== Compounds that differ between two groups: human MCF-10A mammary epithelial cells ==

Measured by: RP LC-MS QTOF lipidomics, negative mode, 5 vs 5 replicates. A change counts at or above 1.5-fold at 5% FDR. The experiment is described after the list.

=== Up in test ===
metabolite	factor	consistent_replicates
PG 22:4_22:6	2.9-fold	5/5
PE O-18:2_22:6	2.3-fold	5/5
PG 20:3_20:4	2.3-fold	5/5
PC 18:0_20:4	2.1-fold	5/5
PE 16:0_20:4	2.1-fold	5/5
PE O-16:1_20:4	2.1-fold	5/5
PE 18:1_20:4	1.7-fold	5/5

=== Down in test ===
compound	factor	consistent_replicates
PI 18:0_20:5	160000-fold	5/5
PI 16:0_20:5	50000-fold	5/5
PE O-18:1_20:5	17-fold	5/5
PG 22:5_22:6	9.6-fold	5/5
PE O-16:1_20:5	8.1-fold	5/5
PE O-18:2_20:5	6.3-fold	5/5
PG 20:5_22:6	5.6-fold	5/5
PE 24:4_20:5	5.3-fold	5/5
PE 18:1_20:5	4.1-fold	5/5
PG 22:6_22:6	3.3-fold	5/5
PI 18:1_20:5	3-fold	5/5
PC 18:1_20:5	3-fold	4/5
PE 16:0_20:5	2.9-fold	5/5
PI 18:0_22:6	1.8-fold	5/5

The comparison: omega-6/omega-3 ratio 10:1 vs 1:1 supplementation, in wild-type cells. Wild-type MCF-10A mammary epithelial cells were grown with arachidonic acid (AA, omega-6) plus EPA and DHA (omega-3). The 10:1 ratio, intended to mimic a Western diet, gives much more AA and far less EPA and DHA than the 1:1 reference. Whole-cell lipids were analysed by reversed-phase LC-MS in negative ion mode.

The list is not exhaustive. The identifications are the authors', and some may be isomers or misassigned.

Arachidonate (20:4)-containing PE and PC species rise, and EPA (20:5)-containing species fall broadly, tracking the supplied fatty acids. PG 22:4_22:6 is among the increases, and 22:4 is the elongation product of arachidonate. The largest decreases, in PI 18:0_20:5 and PI 16:0_20:5, reflect these lipids dropping to near-undetectable levels, so their magnitude is not meaningful.